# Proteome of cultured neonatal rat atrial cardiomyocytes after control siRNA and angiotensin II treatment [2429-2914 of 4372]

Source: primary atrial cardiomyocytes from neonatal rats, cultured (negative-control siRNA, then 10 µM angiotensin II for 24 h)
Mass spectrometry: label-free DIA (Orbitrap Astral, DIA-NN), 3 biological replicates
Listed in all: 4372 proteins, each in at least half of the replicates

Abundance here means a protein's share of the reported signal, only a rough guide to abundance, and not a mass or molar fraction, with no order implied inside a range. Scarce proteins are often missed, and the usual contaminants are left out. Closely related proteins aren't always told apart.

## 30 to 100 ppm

| gene | description |
| --- | --- |
| Abhd4 | Abhydrolase domain containing 4, N-acyl phospholipase B |
| Acaca | Acetyl-CoA carboxylase 1 |
| Acadsb | Short/branched chain specific acyl-CoA dehydrogenase, mitochondrial |
| Acox1 | Peroxisomal acyl-coenzyme A oxidase 1 |
| Acsl4 | Long-chain-fatty-acid--CoA ligase 4 |
| Adam10 | Disintegrin and metalloproteinase domain-containing protein 10 |
| Adgre5 | Adhesion G protein-coupled receptor E5 |
| Adpgk | ADP-dependent glucokinase |
| Afg1l | AFG1-like ATPase |
| Agfg1 | Arf-GAP domain and FG repeat-containing protein 1 |
| Agpat1 | 1-acyl-sn-glycerol-3-phosphate acyltransferase |
| Ahsa1 | Activator of Hsp90 ATPase activity 1 |
| Aida | Axin interactor, dorsalization associated |
| Aip | AH receptor-interacting protein |
| Akr1b10 | Aldo-keto reductase family 1, member B8 |
| Akr7a2 | Aflatoxin B1 aldehyde reductase member 2 |
| Aldh1b1 | Aldehyde dehydrogenase X, mitochondrial |
| Amfr | Autocrine motility factor receptor |
| Ank2 | Ankyrin 2 |
| Ankhd1 | Eukaryotic translation initiation factor 4E binding protein 3 |
| Ano10 | Anoctamin |
| Ap1b1 | AP-1 complex subunit beta-1 |
| Aqr | RNA helicase aquarius |
| Arfgap2 | ADP-ribosylation factor GTPase-activating protein 2 |
| Arfip1 | Arfaptin-1 |
| Arhgap17 | Rho GTPase-activating protein 17 |
| Arhgdib | Rho GDP dissociation inhibitor beta |
| Arhgef1 | Rho guanine nucleotide exchange factor 1 |
| Arhgef2 | Rho guanine nucleotide exchange factor 2 |
| Arid2 | AT-rich interaction domain 2 |
| Armc1 | Armadillo repeat-containing protein 1 |
| Arpin | Arpin |
| Arsl | Arylsulfatase L |
| Asns | Asparagine synthetase [glutamine-hydrolyzing] |
| Ass1 | Argininosuccinate synthase |
| Atl2 | Atlastin GTPase 2 |
| Atp13a1 | Endoplasmic reticulum transmembrane helix translocase |
| Atp6ap1 | V-type proton ATPase subunit S1 |
| Atp6v1c1 | V-type proton ATPase subunit C 1 |
| Atp6v1d | V-type proton ATPase subunit D |
| Atxn2 | Ataxin 2 |
| Bcap31 | B-cell receptor-associated protein |
| Bloc1s1 | Biogenesis of lysosome-related organelles complex 1 subunit 1 |
| Blvra | Biliverdin reductase A |
| Bmp1 | Metalloendopeptidase |
| Bola2l2 | BolA family member 2, pseudogene 1 |
| Bop1 | Ribosome biogenesis protein BOP1 |
| Brix1 | Ribosome biogenesis protein BRX1 homolog |
| Ca3 | Carbonic anhydrase 3 |
| Ca5b | Carbonic anhydrase 5B, mitochondrial |
| Cad | Carbamoyl-phosphate synthetase 2, aspartate transcarbamylase, and dihydroorotase |
| Cbx6 | Chromobox 6 |
| Ccdc22 | Coiled-coil domain-containing protein 22 |
| Ccn1 | CCN family member 1 |
| Cd276 | CD276 antigen |
| Cd63 | CD63 antigen |
| Cdh17 | Cadherin-17 |
| Cdkn2aip | CDKN2A-interacting protein |
| Cds2 | Phosphatidate cytidylyltransferase 2 |
| CEFIP | Cardiac-enriched FHL2-interacting protein |
| Cers5 | Ceramide synthase 5 |
| Chmp5 | Charged multivesicular body protein 5 |
| Ckap5 | Cytoskeleton associated protein 5 |
| Clic2 | Chloride intracellular channel protein 2 |
| Cmc1 | COX assembly mitochondrial protein |
| Cmpk2 | Cytidine/uridine monophosphate kinase 2 |
| Cnn2 | Calponin |
| Cnot1 | CCR4-NOT transcription complex, subunit 1 |
| Cnp | 2',3'-cyclic-nucleotide 3'-phosphodiesterase |
| Cobl | Protein cordon-bleu |
| Cops2 | COP9 signalosome complex subunit 2 |
| Cops7a | COP9 signalosome subunit 7A |
| Cotl1 | Coactosin-like protein |
| Cox15 | Cytochrome c oxidase assembly homolog COX15 |
| Cpe | Carboxypeptidase E |
| Cpeb4 | Cytoplasmic polyadenylation element binding protein 4 |
| Cpsf2 | Cleavage and polyadenylation specificity factor subunit 2 |
| Cpsf3 | Cleavage and polyadenylation specific factor 3 |
| Creld2 | Protein disulfide isomerase Creld2 |
| Crybg3 | Crystallin beta-gamma domain containing 3 |
| CS025_RAT | UPF0449 protein C19orf25 homolog |
| Ctsk | Cathepsin K |
| Cux1 | Homeobox protein cut-like 1 |
| Cyp20a1 | Cytochrome P450 20A1 |
| Cyp51a1 | Lanosterol 14-alpha demethylase |
| Dclk1 | Doublecortin-like kinase 1 |
| Ddx19b | RNA helicase |
| Ddx27 | RNA helicase |
| Ddx50 | RNA helicase |
| Derpc | Decreased expression in renal and prostate cancer protein |
| Dhrs1 | Dehydrogenase/reductase 1 |
| Dhx37 | DEAH-box helicase 37 |
| Dipk2a | Divergent protein kinase domain 2A |
| Dmac2l | ATP synthase subunit s, mitochondrial |
| Dnajc10 | DnaJ homolog subfamily C member 10 |
| Dnajc5 | DnaJ homolog subfamily C member 5 |
| Dnajc8 | DnaJ homolog subfamily C member 8 |
| Dnmt3a | DNA (cytosine-5)-methyltransferase 3A |
| Dpp3 | Dipeptidyl peptidase 3 |
| Drg1 | Developmentally regulated GTP binding protein 1 |
| Dsc2 | Desmocollin 2 |
| Dtx3l | E3 ubiquitin-protein ligase |
| Ebna1bp2 | EBNA1 binding protein 2 |
| Echdc1 | Ethylmalonyl-CoA decarboxylase |
| Ecpas | Ecm29 proteasome adaptor and scaffold |
| Edc3 | Enhancer of mRNA-decapping protein 3 |
| Efnb1 | Ephrin-B1 |
| Egfr | Receptor protein-tyrosine kinase |
| Eif2a | Eukaryotic translation initiation factor 2A |
| Eif2ak2 | Interferon-induced, double-stranded RNA-activated protein kinase |
| Eif2b5 | Translation initiation factor eIF2B subunit epsilon |
| Eif5b | Eukaryotic translation initiation factor 5B |
| Elp1 | Elongator complex protein 1 |
| ENSRNOG00000064457 | Cytochrome c oxidase assembly factor 5 |
| Eral1 | GTPase Era, mitochondrial |
| Erc1 | ELKS/Rab6-interacting/CAST family member 1 |
| Ermp1 | Endoplasmic reticulum metallopeptidase 1 |
| Exosc10 | Exosome complex component 10 |
| Exosc2 | Exosome component 2 |
| Exosc5 | Exosome component 5 |
| Exosc8 | Ribosomal RNA-processing protein 43 |
| Fam98b-ps1 | Family with sequence similarity 98, member B, pseudogene 1 |
| Farp1 | FERM, ARHGEF and pleckstrin domain-containing protein 1 |
| Fastkd2 | FAST kinase domain-containing protein 2, mitochondrial |
| Fblim1 | Filamin binding LIM protein 1 |
| Fbxl20 | F-box/LRR-repeat protein 20 |
| Fbxo6 | F-box only protein 6 |
| Fdft1 | Squalene synthase |
| Fen1 | Flap endonuclease 1 |
| Fzd1 | Frizzled-1 |
| G6pc3 | Glucose-6-phosphatase 3 |
| Gfpt2 | Glutamine--fructose-6-phosphate aminotransferase [isomerizing] 2 |
| Ggcx | Vitamin K-dependent gamma-carboxylase |
| Gkap1 | G kinase-anchoring protein 1 |
| Glipr2 | GLI pathogenesis-related 2 |
| Glrx2 | Glutaredoxin-2, mitochondrial |
| Gnl3 | Guanine nucleotide-binding protein-like 3 |
| Golga3 | Golgin A3 |
| Golm1 | Golgi membrane protein 1 |
| Gorasp1 | Golgi reassembly-stacking protein 1 |
| Gosr1 | Golgi SNAP receptor complex member 1 |
| Gpaa1 | Glycosylphosphatidylinositol anchor attachment 1 |
| Gpr107 | Protein GPR107 |
| Grb10 | Growth factor receptor-bound protein 10 |
| Gsta1 | Glutathione S-transferase alpha-1 |
| Gstm2 | Glutathione S-transferase Mu 2 |
| Gstz1 | Maleylacetoacetate isomerase |
| Gtpbp4 | GTP-binding protein 4 |
| Guf1 | GTP binding elongation factor GUF1 |
| Gusb | Beta-glucuronidase |
| Hacd1 | Very-long-chain (3R)-3-hydroxyacyl-CoA dehydratase |
| Hacd3 | Very-long-chain (3R)-3-hydroxyacyl-CoA dehydratase |
| Hexim1 | Protein HEXIM1 |
| Hmgcs1 | Hydroxymethylglutaryl-CoA synthase, cytoplasmic |
| Hmgn3 | High mobility group nucleosome-binding domain-containing protein 3 |
| Hmox1 | Heme oxygenase 1 |
| Hoga1 | 4-hydroxy-2-oxoglutarate aldolase, mitochondrial |
| Homer3 | Homer protein homolog 3 |
| Hsbp1 | Heat shock factor-binding protein 1 |
| Hsd17b11 | Estradiol 17-beta-dehydrogenase 11 |
| Hsph1 | Heat shock protein 105 kDa |
| Htatip2 | Oxidoreductase HTATIP2 |
| Huwe1 | E3 ubiquitin-protein ligase HUWE1 |
| Ide | Insulin-degrading enzyme |
| Ifi35 | Interferon-induced protein 35 |
| Igf2bp2 | Insulin-like growth factor 2 mRNA binding protein 2 |
| Ilvbl | 2-hydroxyacyl-CoA lyase 2 |
| Inpp5a | Inositol polyphosphate-5-phosphatase A |
| Ipo4 | Importin 4 |
| Ipo7 | Importin 7 |
| Irf2bpl | Probable E3 ubiquitin-protein ligase IRF2BPL |
| Isoc2 | Isochorismatase domain-containing protein 2 |
| Itga3 | Integrin alpha 3 variant A |
| Itga6 | Integrin subunit alpha 6 |
| Itm2b | Integral membrane protein 2B |
| Jak1 | Tyrosine-protein kinase |
| Kcnj5 | G protein-activated inward rectifier potassium channel 4 |
| Kctd12 | Potassium channel tetramerization domain containing 12 |
| Kdsr | 3-dehydrosphinganine reductase |
| Khdrbs3 | KH domain-containing, RNA-binding, signal transduction-associated protein 3 |
| Kirrel1 | Kin of IRRE-like protein 1 |
| Klc1 | Kinesin light chain 1 |
| Kpna1 | Importin subunit alpha-5 |
| Kras | GTPase KRas |
| Lama4 | Laminin subunit alpha 4 |
| Larp1 | La ribonucleoprotein 1, translational regulator |
| Lars1 | leucine--tRNA ligase |
| Lars2 | leucine--tRNA ligase |
| Las1l | LAS1-like, ribosome biogenesis factor |
| Lclat1 | Lysocardiolipin acyltransferase 1 |
| Lias | Lipoyl synthase, mitochondrial |
| Lipa | Lysosomal acid lipase/cholesteryl ester hydrolase |
| Llgl1 | Lethal(2) giant larvae protein homolog 1 |
| Lmcd1 | LIM and cysteine-rich domains 1 |
| Lrrc8a | Volume-regulated anion channel subunit LRRC8A |
| Lsm14a | LSM14A mRNA processing body assembly factor |
| Lsm4 | U6 snRNA-associated Sm-like protein LSm4 |
| Luc7l2 | LUC7-like 2 pre-mRNA splicing factor |
| Lum | Lumican |
| Lyar | Cell growth-regulating nucleolar protein |
| Magt1 | Dolichyl-diphosphooligosaccharide--protein glycosyltransferase subunit MAGT1 |
| Mak16 | Protein MAK16 homolog |
| Manba | Beta-mannosidase |
| Map1b | Microtubule-associated protein 1B |
| Map1s | Microtubule-associated protein 1S |
| Map3k20 | Mitogen-activated protein kinase kinase kinase 20 |
| Mark3 | MAP/microtubule affinity-regulating kinase 3 |
| Mars2 | Methionine--tRNA ligase, mitochondrial |
| Mboat7 | Lysophospholipid acyltransferase 7 |
| Mcat | Malonyl-CoA-acyl carrier protein transacylase |
| Mcl1 | Induced myeloid leukemia cell differentiation protein Mcl-1 homolog |
| Mcm2 | DNA replication licensing factor MCM2 |
| Mcm3 | DNA replication licensing factor MCM3 |
| Mcm5 | DNA replication licensing factor MCM5 |
| Mcrip1 | Mapk-regulated corepressor-interacting protein 1 |
| Mcu | Calcium uniporter protein |
| Mdp1 | Magnesium-dependent phosphatase 1 |
| Mecr | Enoyl-[acyl-carrier-protein] reductase, mitochondrial |
| Mest | Mesoderm-specific transcript homolog protein |
| Mical2 | [F-actin]-monooxygenase MICAL2 |
| Mmaa | Metabolism of cobalamin associated A |
| Mmp9 | Matrix metalloproteinase-9 |
| Mob1a | MOB kinase activator 1A |
| Mpv17 | Mitochondrial inner membrane protein Mpv17 |
| Mrpl16 | Large ribosomal subunit protein uL16m |
| Mrpl30 | Large ribosomal subunit protein uL30m |
| Mrpl35 | Large ribosomal subunit protein bL35m |
| Mrpl44 | Large ribosomal subunit protein mL44 |
| Mrpl57 | Mitochondrial ribosomal protein L57 |
| Mrps30 | Mitochondrial ribosomal protein S30 |
| Msmo1 | Methylsterol monooxygenase 1 |
| Msrb2 | Methionine-R-sulfoxide reductase B2, mitochondrial |
| Mthfd1 | C-1-tetrahydrofolate synthase, cytoplasmic |
| Mthfs | 5-formyltetrahydrofolate cyclo-ligase |
| Mtpap | Mitochondrial poly(A) polymerase |
| Mtrex | Mtr4 exosome RNA helicase |
| Mtrf1 | Mitochondrial translation release factor 1 |
| Mtx1 | Metaxin-1 |
| Myg1 | MYG1 exonuclease |
| Naa10 | N-terminal amino-acid N(alpha)-acetyltransferase NatA |
| Nab2 | Ngfi-A binding protein 2 |
| Nampt | Nicotinamide phosphoribosyltransferase |
| Napg | Gamma-soluble NSF attachment protein |
| Nars2 | asparagine--tRNA ligase |
| Nat10 | RNA cytidine acetyltransferase |
| Ncapd2 | Condensin complex subunit 1 |
| Nceh1 | Neutral cholesterol ester hydrolase 1 |
| Ncor2 | Nuclear receptor co-repressor 2 |
| Necap1 | Adaptin ear-binding coat-associated protein 1 |
| Nfic | Nuclear factor 1 |
| Nfkb2 | Nuclear factor kappa B subunit 2 |
| Nfyc | Nuclear transcription factor Y subunit gamma |
| Nhp2 | H/ACA ribonucleoprotein complex subunit 2 |
| Nipbl | Nipped-B protein |
| Nkx2-5 | Homeobox protein Nkx-2.5 |
| Nlrx1 | NLR family member X1 |
| Nmnat3 | Nicotinamide-nucleotide adenylyltransferase |
| Nol9 | Nucleolar protein 9 |
| Notch2 | Neurogenic locus notch homolog protein 2 |
| Nrp1 | Neuropilin-1 |
| Nsa2 | Ribosome biogenesis protein NSA2 homolog |
| Nt5c2 | Cytosolic purine 5'-nucleotidase |
| Nt5dc3 | 5'-nucleotidase domain containing 3 |
| Ntrk2 | BDNF/NT-3 growth factors receptor |
| Nudt5 | ADP-sugar pyrophosphatase |
| Nudt8 | Nudix hydrolase 8 |
| Nufip2 | Nuclear FMR1 interacting protein 2 |
| Nup188 | Nucleoporin NUP188 |
| Nup210 | Nuclear pore membrane glycoprotein 210 |
| Nup58 | Nucleoporin p58/p45 |
| Nxf1 | Nuclear RNA export factor 1 |
| Osgepl1 | tRNA N6-adenosine threonylcarbamoyltransferase, mitochondrial |
| Ostf1 | Osteoclast-stimulating factor 1 |
| Oxnad1 | Oxidoreductase NAD-binding domain-containing protein 1 |
| P3h3 | procollagen-proline 3-dioxygenase |
| Pacs1 | Phosphofurin acidic cluster sorting protein 1 |
| Paip1 | Poly(A) binding protein interacting protein 1 |
| Pam16 | Presequence translocase associated motor 16 |
| Pars2 | Probable proline--tRNA ligase, mitochondrial |
| Parva | Alpha-parvin |
| Pbdc1 | Polysaccharide biosynthesis domain containing 1 |
| Pcnp | PEST proteolytic signal-containing nuclear protein |
| Pcyt1a | Choline-phosphate cytidylyltransferase A |
| Pdcl3 | Phosducin-like protein 3 |
| Pde12 | 2',5'-phosphodiesterase 12 |
| Pds5b | Sister chromatid cohesion protein PDS5 homolog B |
| Pea15 | Astrocytic phosphoprotein PEA-15 |
| Pfdn5 | Prefoldin subunit 5 |
| Pgs1 | CDP-diacylglycerol--glycerol-3-phosphate 3-phosphatidyltransferase |
| Phc2 | Polyhomeotic homolog 2 |
| Phf14 | PHD finger protein 14 |
| Phldb2 | Pleckstrin homology-like domain, family B, member 2 |
| Pi4ka | Phosphatidylinositol 4-kinase alpha |
| Pigs | GPI-anchor transamidase component PIGS |
| Pin1 | Peptidyl-prolyl cis-trans isomerase |
| Pip4p2 | Type 2 phosphatidylinositol 4,5-bisphosphate 4-phosphatase |
| Pitpnb | Phosphatidylinositol transfer protein beta isoform |
| Plekha6 | Pleckstrin homology domain containing A6 |
| Pofut1 | GDP-fucose protein O-fucosyltransferase 1 |
| Poglut1 | Protein O-glucosyltransferase 1 |
| Polr2a | DNA-directed RNA polymerase subunit |
| Ppie | Peptidyl-prolyl cis-trans isomerase E |
| Ppil3 | Peptidyl-prolyl cis-trans isomerase-like 3 |
| Ppil4 | Peptidyl-prolyl cis-trans isomerase |
| Ppm1a | Protein phosphatase 1A |
| Ppp2r2a | Serine/threonine-protein phosphatase 2A 55 kDa regulatory subunit B alpha isoform |
| Ppp2r5a | Serine/threonine-protein phosphatase 2A 56 kDa regulatory subunit |
| Ppp3r1 | Calcineurin subunit B type 1 |
| Ppp4c | Serine/threonine-protein phosphatase 4 catalytic subunit |
| Prep | Prolyl endopeptidase |
| Prmt5 | Protein arginine N-methyltransferase 5 |
| Psat1 | Phosphoserine aminotransferase |
| Psmb10 | Proteasome subunit beta type-10 |
| Psmb8 | Proteasome subunit beta type-8 |
| Psmd5 | 26S proteasome non-ATPase regulatory subunit 5 |
| Ptgfrn | Prostaglandin F2 receptor negative regulator |
| Ptgr1 | Prostaglandin reductase 1 |
| Ptgr2 | Prostaglandin reductase 2 |
| Ptpa | Serine/threonine-protein phosphatase 2A activator |
| Pyroxd2 | Pyridine nucleotide-disulfide oxidoreductase domain-containing protein 2 |
| Qrsl1 | Glutamyl-tRNA(Gln) amidotransferase subunit A, mitochondrial |
| Ranbp3 | RAN binding protein 3 |
| Raver1 | Ribonucleoprotein PTB-binding 1 |
| Rbbp6 | RB binding protein 6, ubiquitin ligase |
| Rbfa | Ribosome binding factor A |
| Rbm22 | Pre-mRNA-splicing factor RBM22 |
| Rbm27 | RNA binding motif protein 27 |
| Rbx1 | cullin-RING-type E3 NEDD8 transferase |
| RGD1309362 | Interferon-inducible GTPase 1-like |
| Rnasek | Similar to RIKEN cDNA 1110020A23 |
| Rnmt | mRNA cap guanine-N(7) methyltransferase |
| Rock2 | Rho-associated protein kinase 2 |
| Ror2 | Receptor tyrosine kinase-like orphan receptor 2 |
| Rpf2 | Ribosome production factor 2 homolog |
| Rrad | GTP-binding protein |
| Sae1 | SUMO-activating enzyme subunit 1 |
| Safb2 | Scaffold attachment factor B2 |
| Scaf11 | SR-related CTD-associated factor 11 |
| Scaf8 | SR-related and CTD-associated factor 8 |
| Scfd2 | Sec1 family domain containing 2 |
| Sdcbp | Syntenin-1 |
| Sec24c | SEC24 homolog C, COPII coat complex component |
| Sec61a2 | SEC61 translocon subunit alpha 2 |
| Sel1l | Protein sel-1 homolog 1 |
| Selenbp1 | Methanethiol oxidase |
| Sephs1 | Selenide, water dikinase 1 |
| Septin4 | Septin-4 |
| Serinc1 | Serine incorporator 1 |
| Serpinb9 | Serpin family B member 9 |
| Sf3a2 | Splicing factor 3A subunit 2 |
| Sh3glb1 | Endophilin-B1 |
| Sigmar1 | Sigma non-opioid intracellular receptor 1 |
| Sirt3 | Sirtuin 3 |
| Slain2 | SLAIN motif family, member 2 |
| Slc20a2 | Sodium-dependent phosphate transporter 2 |
| Slc22a17 | Solute carrier family 22 member 17 |
| Slc25a51 | Mitochondrial nicotinamide adenine dinucleotide transporter SLC25A51 |
| Slc30a9 | Proton-coupled zinc antiporter SLC30A9, mitochondrial |
| Slit1 | Slit homolog 1 protein |
| Snrpc | U1 small nuclear ribonucleoprotein C |
| Sntb1 | Syntrophin, beta 1 |
| Snx1 | Sorting nexin-1 |
| Snx6 | Sorting nexin |
| Spcs1 | Signal peptidase complex subunit 1 |
| Sphkap | A-kinase anchor protein SPHKAP |
| Sptb | Spectrin beta chain |
| Sptlc1 | Serine palmitoyltransferase 1 |
| Sptlc2 | Serine palmitoyltransferase 2 |
| Srp9 | Signal recognition particle 9 kDa protein |
| Srpk1 | non-specific serine/threonine protein kinase |
| Stag1 | Cohesin subunit SA |
| Stam | Signal transducing adaptor molecule |
| Stard7 | StAR-related lipid transfer domain containing 7 |
| Stat1 | Signal transducer and activator of transcription |
| Stx11 | Syntaxin 11 |
| Stx6 | Syntaxin-6 |
| Stx8 | Syntaxin-8 |
| Sugt1 | Protein SGT1 homolog |
| Supt16h | FACT complex subunit |
| Supt5h | Transcription elongation factor SPT5 |
| Surf1 | Surfeit locus protein 1 |
| Surf6 | Surfeit 6 |
| Swi5 | DNA repair protein SWI5 homolog |
| Sympk | Symplekin scaffold protein |
| Syne1 | Spectrin repeat containing nuclear envelope protein 1 |
| Tars1 | Threonine--tRNA ligase 1, cytoplasmic |
| Tbc1d14 | TBC1 domain family member 14 |
| Tbl2 | Transducin (beta)-like 2 |
| Tcap | Titin-cap |
| Tcea1 | Transcription elongation factor A protein 1 |
| Tesc | Calcineurin B homologous protein 3 |
| Them4 | Acyl-coenzyme A thioesterase THEM4 |
| Them7 | Thioesterase superfamily member 7 |
| Thoc3 | THO complex 3 |
| Thoc7 | THO complex subunit 7 |
| Timm17a | Mitochondrial import inner membrane translocase subunit Tim17-A |
| Timm22 | Mitochondrial import inner membrane translocase subunit Tim22 |
| Tinagl1 | Tubulointerstitial nephritis antigen-like |
| Tmem165 | Putative divalent cation/proton antiporter TMEM165 |
| Tnks1bp1 | Tankyrase 1 binding protein 1 |
| Tollip | Toll-interacting protein |
| Tp53bp1 | Tumor protein p53 binding protein 1 |
| Trabd | TraB domain containing |
| Triobp | TRIO and F-actin binding protein |
| Tsc22d1 | TSC22 domain family protein 1 |
| Tsn | Translin |
| Ttc19 | Tetratricopeptide repeat protein 19, mitochondrial |
| Tubg1 | Tubulin gamma-1 chain |
| Txnrd1 | Thioredoxin reductase 1, cytoplasmic |
| Ubac2 | UBA domain containing 2 |
| Ubxn1 | UBX domain-containing protein 1 |
| Umps | Uridine 5'-monophosphate synthase |
| Unc5b | Netrin receptor UNC5B |
| Usp10 | Ubiquitin carboxyl-terminal hydrolase 10 |
| Vldlr | Very low-density lipoprotein receptor |
| Vps45 | Vacuolar protein sorting-associated protein 45 |
| Wars2 | tryptophan--tRNA ligase |
| Wasf2 | Wiskott-Aldrich syndrome protein family member |
| Washc2c | WASH complex subunit 2C |
| Wdr12 | Ribosome biogenesis protein WDR12 |
| Wdr18 | WD repeat-containing protein 18 |
| Wdr26 | WD repeat-containing protein 26 |
| Wdr70 | WD repeat-containing protein 70 |
| Wdr82 | WD repeat domain 82 |
| Xab2 | Pre-mRNA-splicing factor SYF1 |
| Xpnpep1 | Xaa-Pro aminopeptidase 1 |
| Xpo1 | Exportin-1 |
| Xpr1 | Solute carrier family 53 member 1 |
| Xrcc1 | DNA repair protein XRCC1 |
| Yars2 | Tyrosine--tRNA ligase, mitochondrial |
| Yif1b | Protein YIF1B |
| Ythdc1 | YTH domain-containing protein 1 |
| Zc3h15 | Zinc finger CCCH domain-containing protein 15 |
| Zdhhc5 | Palmitoyltransferase ZDHHC5 |
| Zfp219 | Zinc finger protein 219 |
| Zfp638 | Zinc finger protein 638 |
| Znf22 | Zinc finger protein 22 |

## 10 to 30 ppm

| symbol | protein name |
| --- | --- |
| Acbd3 | Acyl-CoA binding domain containing 3 |
| Acy1a | Aminoacylase-1A |
| Adss2 | Adenylosuccinate synthetase isozyme 2 |
| Akap8 | A-kinase anchor protein 8 |
| C1h19orf47 | Similar to CG16812-PA |
| Ccdc124 | Coiled-coil domain containing 124 |
| Clasp1 | Cytoplasmic linker associated protein 1 |
| Ctcf | Transcriptional repressor CTCF |
| Exog | Exo/endonuclease G |
| Fam3a | FAM3 metabolism regulating signaling molecule A |
| Filip1l | Filamin A interacting protein 1-like |
| Fkbp4 | Peptidyl-prolyl cis-trans isomerase FKBP4 |
| Gtf3c1 | General transcription factor 3C polypeptide 1 |
| Hspa2 | Heat shock-related 70 kDa protein 2 |
| Idua | Alpha-L-iduronidase |
| Lemd3 | LEM domain containing 3 |
| Metap1 | Methionine aminopeptidase |
| Mical3 | F-actin monooxygenase |
| Mphosph10 | U3 small nucleolar ribonucleoprotein protein MPP10 |
| Mrps12 | Small ribosomal subunit protein uS12m |
| Nck2 | Cytoplasmic protein |
| Nos2 | Nitric oxide synthase, inducible |
| Nosip | Nitric oxide synthase-interacting protein |
| Ogt | UDP-N-acetylglucosamine--peptide N-acetylglucosaminyltransferase 110 kDa subunit |
| Pawr | PRKC apoptosis WT1 regulator protein |
| Phldb1 | Pleckstrin homology-like domain family B member 1 |
| Pigu | GPI-anchor transamidase component PIGU |
| Pop1 | POP1 homolog, ribonuclease P/MRP subunit |
| Ppm1l | Protein phosphatase, Mg2+/Mn2+ dependent, 1L |
| Prepl | Prolyl endopeptidase-like |
| Rbm7 | RNA binding motif protein 7 |
| Ric1 | Protein RIC1 homolog |
| Rnf40 | E3 ubiquitin-protein ligase BRE1B |
| Rpa3 | Replication protein A3 |
| Rrp9 | Ribosomal RNA processing 9, U3 small nucleolar RNA binding protein |
| Sfswap | Splicing factor, suppressor of white-apricot homolog |
| Slc12a4 | Solute carrier family 12 member 4 |
| Slc1a4 | Amino acid transporter |
| Slc27a4 | long-chain-fatty-acid--CoA ligase |
| Slc29a1 | Equilibrative nucleoside transporter 1 |
| Slc35b2 | Adenosine 3'-phospho 5'-phosphosulfate transporter 1 |
| Tamm41 | Phosphatidate cytidylyltransferase, mitochondrial |
| Tapt1 | Transmembrane anterior posterior transformation 1 |
| Tbc1d23 | TBC1 domain family member 23 |
| Tjp2 | Tight junction protein 2 |
| Tstd3 | Thiosulfate sulfurtransferase like domain containing 3 |
| Uchl5 | Ubiquitin carboxyl-terminal hydrolase |
| Yif1a | Protein YIF1 |
| Zfp512 | Zinc finger protein 512 |